## NTO1 – NuA3 HAT complex component NTO1, Saccharomyces cerevisiae

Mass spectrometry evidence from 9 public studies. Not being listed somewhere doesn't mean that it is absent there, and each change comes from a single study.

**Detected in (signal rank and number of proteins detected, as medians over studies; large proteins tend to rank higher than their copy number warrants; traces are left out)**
- cultured cells [rank 2200 of 3900 (5 studies, 910 to 2700)]

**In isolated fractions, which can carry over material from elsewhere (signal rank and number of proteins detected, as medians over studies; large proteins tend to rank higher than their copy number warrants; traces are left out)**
- cultured cells, chromatin [rank 430 of 4300 (2 studies, 400 to 470)]

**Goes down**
- chromatin fraction of alpha-factor G1-arrested Saccharomyces cerevisiae cells; Zeocin vs untreated, in wild-type cells: 2.8× (n=3)
- W303 Saccharomyces cerevisiae cells synchronized in G1 with alpha factor and released; nocodazole mitotic arrest (90 min) vs early S-phase (30 min) after release from G1: 1.5× (n=3)

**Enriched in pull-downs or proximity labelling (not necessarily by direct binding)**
- anti-FLAG pull-downs of Sgo1-6His-3FLAG from benomyl-arrested Saccharomyces cerevisiae cells vs anti-FLAG pull-downs of untagged Sgo1 from benomyl-arrested Saccharomyces cerevisiae cells; Sgo1-FLAG pull-down vs untagged control: 5.7× (n=5)

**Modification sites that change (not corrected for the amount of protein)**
- S5 phosphorylation (Q12311): Saccharomyces cerevisiae wild-type cells grown in synthetic dextrose complete medium; nitrogen starvation vs exponential growth, wild type: 2× higher (n=6)
- S728 phosphorylation (Q12311): Saccharomyces cerevisiae wild-type cells grown in synthetic dextrose complete medium; nitrogen starvation vs exponential growth, wild type: 1.9× lower (n=6)